# Mesocricetus auratus Ppt1 Palmitoyl-protein thioesterase 1

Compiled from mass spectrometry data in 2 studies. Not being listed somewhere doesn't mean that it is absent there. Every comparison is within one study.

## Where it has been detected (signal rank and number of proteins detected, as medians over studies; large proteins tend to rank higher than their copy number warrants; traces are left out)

BHK-21 cells [#1800 of 7000 (1 study)]
inferior colliculus [#2200 of 5000 (1 study)]

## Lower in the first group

hamster BHK-21 fibroblast cells | 4 °C cold exposure vs 37 °C | 1.6-fold (n=4)